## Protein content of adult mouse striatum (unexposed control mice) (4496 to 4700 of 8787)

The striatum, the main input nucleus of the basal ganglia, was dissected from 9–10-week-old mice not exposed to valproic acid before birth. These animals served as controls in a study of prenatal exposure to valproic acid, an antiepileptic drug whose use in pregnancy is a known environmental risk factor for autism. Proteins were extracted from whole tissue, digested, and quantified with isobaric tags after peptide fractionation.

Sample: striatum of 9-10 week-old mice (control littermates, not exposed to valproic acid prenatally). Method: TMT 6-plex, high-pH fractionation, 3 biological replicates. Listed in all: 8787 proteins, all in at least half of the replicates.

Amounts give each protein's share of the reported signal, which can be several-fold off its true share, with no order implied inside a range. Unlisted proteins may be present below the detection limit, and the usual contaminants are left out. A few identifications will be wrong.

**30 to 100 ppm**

| Gene | Accession | Name |
| --- | --- | --- |
| Abca8b | Q8K440 | ABC-type organic anion transporter ABCA8B |
| Abhd17b | Q7M759 | Alpha/beta hydrolase domain-containing protein 17B |
| Actl6a | Q9Z2N8 | Actin-like protein 6A |
| Adi1 | Q99JT9 | Acireductone dioxygenase |
| Afg2a | Q3UMC0 | ATPase family gene 2 protein homolog A |
| Aif1 | O70200 | Allograft inflammatory factor 1 |
| Akap8l | Q9R0L7 | A-kinase anchor protein 8-like |
| Akr1b8 | P45377 | Aldose reductase-related protein 2 |
| Alg1 | Q921Q3 | Chitobiosyldiphosphodolichol beta-mannosyltransferase |
| Alg11 | Q3TZM9 | GDP-Man:Man(3)GlcNAc(2)-PP-Dol alpha-1,2-mannosyltransferase |
| Amotl1 | Q9D4H4 | Angiomotin-like protein 1 |
| Ankrd13c | Q3UX43 | Ankyrin repeat domain-containing protein 13C |
| Ano10 | Q8BH79 | Anoctamin-10 |
| Ano2 | Q8CFW1 | Anoctamin-2 |
| Ap3m1 | Q9JKC8 | AP-3 complex subunit mu-1 |
| Apba2 | P98084 | Amyloid-beta A4 precursor protein-binding family A member 2 |
| Apbb1 | Q9QXJ1 | Amyloid beta precursor protein binding family B member 1 |
| Apbb1ip | Q8R5A3 | Amyloid beta A4 precursor protein-binding family B member 1-interacting protein |
| Arel1 | Q8CHG5 | Apoptosis-resistant E3 ubiquitin protein ligase 1 |
| Arhgef17 | Q80U35 | Rho guanine nucleotide exchange factor 17 |
| Atg4b | Q8BGE6 | Cysteine protease ATG4B |
| Babam1 | Q3UI43 | BRISC and BRCA1-A complex member 1 |
| Bicd1 | Q8BR07 | Protein bicaudal D homolog 1 |
| Bin2 | D3Z6Q9 | Bridging integrator 2 |
| Brd3 | Q8K2F0 | Bromodomain-containing protein 3 |
| Brd8 | Q8R3B7 | Bromodomain-containing protein 8 |
| Brix1 | Q9DCA5 | Ribosome biogenesis protein BRX1 homolog |
| Cdk19 | Q8BWD8 | Cyclin-dependent kinase 19 |
| Chtop | Q9CY57 | Chromatin target of PRMT1 protein |
| Clgn | P52194 | Calmegin |
| Clvs2 | Q8BG92 | Clavesin-2 |
| Cntn5 | P68500 | Contactin-5 |
| Cobll1 | Q3UMF0 | Cordon-bleu protein-like 1 |
| Col18a1 | P39061 | Collagen alpha-1(XVIII) chain |
| Coq3 | Q8BMS4 | Ubiquinone biosynthesis O-methyltransferase, mitochondrial |
| Cox14 | Q8BH51 | Cytochrome c oxidase assembly protein COX14 |
| Cox16 | Q9CR63 | Cytochrome c oxidase assembly protein COX16 homolog, mitochondrial |
| Cpeb4 | Q7TN98 | Cytoplasmic polyadenylation element-binding protein 4 |
| Cplx3 | Q8R1B5 | Complexin-3 |
| Cth | Q8VCN5 | Cystathionine gamma-lyase |
| Ctu2 | Q3U308 | Cytoplasmic tRNA 2-thiolation protein 2 |
| Dab1 | P97318 | Disabled homolog 1 |
| Dazap1 | Q9JII5 | DAZ-associated protein 1 |
| Dennd11 | Q3UHG7 | DENN domain-containing protein 11 |
| Des | P31001 | Desmin |
| Dpf1 | Q9QX66 | Zinc finger protein neuro-d4 |
| Dpy19l3 | Q71B07 | Protein C-mannosyl-transferase DPY19L3 |
| Drd1 | Q61616 | D(1A) dopamine receptor |
| Eif3k | Q9DBZ5 | Eukaryotic translation initiation factor 3 subunit K |
| Entpd1 | P55772 | Ectonucleoside triphosphate diphosphohydrolase 1 |
| Erg28 | Q9ERY9 | Ergosterol biosynthetic protein 28 homolog |
| Fam117b | Q3U3E2 | Protein FAM117B |
| Faxc | Q3UMF9 | Failed axon connections homolog |
| Fis1 | Q9CQ92 | Mitochondrial fission 1 protein |
| Fn1 | P11276 | Fibronectin |
| Foxk1 | P42128 | Forkhead box protein K1 |
| Frmd8 | Q3UFK8 | FERM domain-containing protein 8 |
| Ganc | Q8BVW0 | Neutral alpha-glucosidase C |
| Gatd1 | Q8BFQ8 | Glutamine amidotransferase-like class 1 domain-containing protein 1 |
| Gcdh | Q60759 | Glutaryl-CoA dehydrogenase, mitochondrial |
| Gdpd5 | Q640M6 | Glycerophosphodiester phosphodiesterase domain-containing protein 5 |
| Gjb6 | P70689 | Gap junction beta-6 protein |
| Glmn | Q8BZM1 | Glomulin |
| Gm2a | Q60648 | Ganglioside GM2 activator |
| Gnl3 | Q8CI11 | Guanine nucleotide-binding protein-like 3 |
| Grk3 | Q3UYH7 | G protein-coupled receptor kinase 3 |
| Gtf2f2 | Q8R0A0 | General transcription factor IIF subunit 2 |
| Hacd2 | Q9D3B1 | Very-long-chain (3R)-3-hydroxyacyl-CoA dehydratase 2 |
| Haghl | Q9DB32 | Hydroxyacylglutathione hydrolase-like protein |
| Heatr3 | Q8BQM4 | HEAT repeat-containing protein 3 |
| Hexim1 | Q8R409 | Protein HEXIM1 |
| Hmgcs2 | P54869 | Hydroxymethylglutaryl-CoA synthase, mitochondrial |
| Hscb | Q8K3A0 | Iron-sulfur cluster co-chaperone protein HscB |
| Hspb1 | P14602 | Heat shock protein beta-1 |
| Htra1 | Q9R118 | Serine protease HTRA1 |
| Ift70b | Q9CY00 | Intraflagellar transport protein 70B |
| Ints2 | Q80UK8 | Integrator complex subunit 2 |
| Irgm1 | Q60766 | Immunity-related GTPase family M protein 1 |
| Isca2 | Q9DCB8 | Iron-sulfur cluster assembly 2 homolog, mitochondrial |
| Kcnq3 | Q8K3F6 | Potassium voltage-gated channel subfamily KQT member 3 |
| Khk | P97328 | Ketohexokinase |
| Klhl2 | Q8JZP3 | Kelch-like protein 2 |
| Kmt2d | Q6PDK2 | Histone-lysine N-methyltransferase 2D |
| Lamp1 | P11438 | Lysosome-associated membrane glycoprotein 1 |
| Larp4 | Q8BWW4 | La-related protein 4 |
| Lman2l | P59481 | VIP36-like protein |
| Lrch1 | P62046 | Leucine-rich repeat and calponin homology domain-containing protein 1 |
| Lrfn5 | Q8BXA0 | Leucine-rich repeat and fibronectin type-III domain-containing protein 5 |
| Mapk4 | Q6P5G0 | Mitogen-activated protein kinase 4 |
| Mapkap1 | Q8BKH7 | Target of rapamycin complex 2 subunit MAPKAP1 |
| Mast2 | Q60592 | Microtubule-associated serine/threonine-protein kinase 2 |
| Mb21d2 | Q8C525 | Nucleotidyltransferase MB21D2 |
| Mcrip1 | Q3UGS4 | Mapk-regulated corepressor-interacting protein 1 |
| Med14 | A2ABV5 | Mediator of RNA polymerase II transcription subunit 14 |
| Megf9 | Q8BH27 | Multiple epidermal growth factor-like domains protein 9 |
| Mgst3 | Q9CPU4 | Glutathione S-transferase 3, mitochondrial |
| Mpc2 | Q9D023 | Mitochondrial pyruvate carrier 2 |
| Mrpl10 | Q3TBW2 | Large ribosomal subunit protein uL10m |
| Mrpl21 | Q9D1N9 | Large ribosomal subunit protein bL21m |
| Mrpl22 | Q8BU88 | Large ribosomal subunit protein uL22m |
| Mrpl39 | Q9JKF7 | Large ribosomal subunit protein mL39 |
| Mrpl48 | Q8JZS9 | Large ribosomal subunit protein mL48 |
| Mrps2 | Q924T2 | Small ribosomal subunit protein uS2m |
| Myo1e | E9Q634 | Unconventional myosin-Ie |
| Naaa | Q9D7V9 | N-acylethanolamine-hydrolyzing acid amidase |
| Nelfe | P19426 | Negative elongation factor E |
| Nhsl1 | Q8CAF4 | NHS-like protein 1 |
| Nipal3 | Q8BGN5 | NIPA-like protein 3 |
| Npepl1 | Q6NSR8 | Probable aminopeptidase NPEPL1 |
| Nrbp1 | Q99J45 | Nuclear receptor-binding protein |
| Opa3 | Q505D7 | Optic atrophy 3 protein homolog |
| Otud6b | Q8K2H2 | Deubiquitinase OTUD6B |
| P2ry12 | Q9CPV9 | P2Y purinoceptor 12 |
| P33monox | Q9DBN4 | Putative monooxygenase p33MONOX |
| Pag1 | Q3U1F9 | Phosphoprotein associated with glycosphingolipid-enriched microdomains 1 |
| Pak6 | Q3ULB5 | Serine/threonine-protein kinase PAK 6 |
| Pald1 | P70261 | Paladin |
| Papss2 | O88428 | Bifunctional 3'-phosphoadenosine 5'-phosphosulfate synthase 2 |
| Pcdha4 | O88689 | Protocadherin alpha-4 |
| Pde9a | O70628 | High affinity cGMP-specific 3',5'-cyclic phosphodiesterase 9A |
| Phax | Q9JJT9 | Phosphorylated adapter RNA export protein |
| Pin4 | Q9CWW6 | Peptidyl-prolyl cis-trans isomerase NIMA-interacting 4 |
| Pir | Q9D711 | Pirin |
| Pisd | Q8BSF4 | Phosphatidylserine decarboxylase proenzyme, mitochondrial |
| Plekha1 | Q8BUL6 | Pleckstrin homology domain-containing family A member 1 |
| Pllp | Q9DCU2 | Plasmolipin |
| Pnck | Q9QYK9 | Calcium/calmodulin-dependent protein kinase type 1B |
| Pom121 | Q8K3Z9 | Nuclear envelope pore membrane protein POM 121 |
| Ppie | Q9QZH3 | Peptidyl-prolyl cis-trans isomerase E |
| Ppp4r1 | Q8K2V1 | Serine/threonine-protein phosphatase 4 regulatory subunit 1 |
| Prag1 | Q571I4 | Inactive tyrosine-protein kinase PRAG1 |
| Prmt3 | Q922H1 | Protein arginine N-methyltransferase 3 |
| Prpf40b | Q80W14 | Pre-mRNA-processing factor 40 homolog B |
| Psmg1 | Q9JK23 | Proteasome assembly chaperone 1 |
| Ptpdc1 | Q6NZK8 | Protein tyrosine phosphatase domain-containing protein 1 |
| Ptpn13 | Q64512 | Tyrosine-protein phosphatase non-receptor type 13 |
| Ptpn4 | Q9WU22 | Tyrosine-protein phosphatase non-receptor type 4 |
| Ptpn6 | P29351 | Tyrosine-protein phosphatase non-receptor type 6 |
| Ptprk | P35822 | Receptor-type tyrosine-protein phosphatase kappa |
| Pwp1 | Q99LL5 | Periodic tryptophan protein 1 homolog |
| Pxn | Q8VI36 | Paxillin |
| Rab33b | O35963 | Ras-related protein Rab-33B |
| Rab40c | Q8VHQ4 | Ras-related protein Rab-40C |
| Rab5b | P61021 | Ras-related protein Rab-5B |
| Ranbp9 | P69566 | Ran-binding protein 9 |
| Rbp1 | Q00915 | Retinol-binding protein 1 |
| Retreg2 | Q6NS82 | Reticulophagy regulator 2 |
| Rlbp1 | Q9Z275 | Retinaldehyde-binding protein 1 |
| Rnf141 | Q99MB7 | RING finger protein 141 |
| Rusf1 | Q91W34 | RUS family member 1 |
| Samd14 | Q8K070 | Sterile alpha motif domain-containing protein 14 |
| Scaf8 | Q6DID3 | SR-related and CTD-associated factor 8 |
| Sdf4 | Q61112 | 45 kDa calcium-binding protein |
| Sec11c | Q9D8V7 | Signal peptidase complex catalytic subunit SEC11C |
| Sema4b | Q62179 | Semaphorin-4B |
| Serpina3k | P07759 | Serine protease inhibitor A3K |
| Serpinh1 | P19324 | Serpin H1 |
| Sesn3 | Q9CYP7 | Sestrin-3 |
| Setdb1 | O88974 | Histone-lysine N-methyltransferase SETDB1 |
| Sez6 | Q7TSK2 | Seizure protein 6 |
| Sidt1 | Q6AXF6 | SID1 transmembrane family member 1 |
| Slc20a2 | Q80UP8 | Sodium-dependent phosphate transporter 2 |
| Slc25a42 | Q8R0Y8 | Mitochondrial coenzyme A transporter SLC25A42 |
| Slc43a2 | Q8CGA3 | Large neutral amino acids transporter small subunit 4 |
| Slc6a7 | Q6PGE7 | Sodium-dependent proline transporter |
| Slc7a2 | P18581 | Cationic amino acid transporter 2 |
| Slit3 | Q9WVB4 | Slit homolog 3 protein |
| Smad3 | Q8BUN5 | Mothers against decapentaplegic homolog 3 |
| Snrpb2 | Q9CQI7 | U2 small nuclear ribonucleoprotein B'' |
| Spg21 | Q9CQC8 | Maspardin |
| Ssr4 | Q62186 | Translocon-associated protein subunit delta |
| Stard10 | Q9JMD3 | START domain-containing protein 10 |
| Stox2 | Q499E5 | Storkhead-box protein 2 |
| Sun1 | Q9D666 | SUN domain-containing protein 1 |
| Sypl1 | O09117 | Synaptophysin-like protein 1 |
| Tango6 | Q8C3S2 | Transport and Golgi organization protein 6 homolog |
| Tbc1d7 | Q9D0K0 | TBC1 domain family member 7 |
| Tcf25 | Q8R3L2 | Ribosome quality control complex subunit TCF25 |
| Tgoln2 | Q62314 | Trans-Golgi network integral membrane protein 2 |
| Thg1l | Q9CY52 | Probable tRNA(His) guanylyltransferase |
| Tma16 | Q9CR02 | Translation machinery-associated protein 16 |
| Tmem120a | Q8C1E7 | Transmembrane protein 120A |
| Tmem126a | Q9D8Y1 | Transmembrane protein 126A |
| Tmem132d | Q76HP3 | Transmembrane protein 132D |
| Tmem143 | Q8VD26 | Transmembrane protein 143 |
| Tmem43 | Q9DBS1 | Transmembrane protein 43 |
| Tmtc3 | Q8BRH0 | Protein O-mannosyl-transferase TMTC3 |
| Tnk2 | O54967 | Activated CDC42 kinase 1 |
| Tnks | Q6PFX9 | Poly [ADP-ribose] polymerase tankyrase-1 |
| Togaram1 | Q6A070 | TOG array regulator of axonemal microtubules protein 1 |
| Trip4 | Q9QXN3 | Activating signal cointegrator 1 |
| Ttc38 | A3KMP2 | Tetratricopeptide repeat protein 38 |
| Ttl | P38585 | Tubulin--tyrosine ligase |
| Tuba8 | Q9JJZ2 | Tubulin alpha-8 chain |
| Ubac1 | Q8VDI7 | Ubiquitin-associated domain-containing protein 1 |
| Ubl4a | P21126 | Ubiquitin-like protein 4A |
| Unc79 | Q0KK59 | Protein unc-79 homolog |
| Urgcp | Q5NCI0 | Up-regulator of cell proliferation |
| Urod | P70697 | Uroporphyrinogen decarboxylase |
| Vezt | Q3ZK22 | Vezatin |
| Virma | A2AIV2 | Protein virilizer homolog |
| Wdr24 | Q8CFJ9 | GATOR2 complex protein WDR24 |
| Yod1 | Q8CB27 | Ubiquitin thioesterase OTU1 |
| Zdbf2 | Q5SS00 | DBF4-type zinc finger-containing protein 2 homolog |
| Znf532 | Q6NXK2 | Zinc finger protein 532 |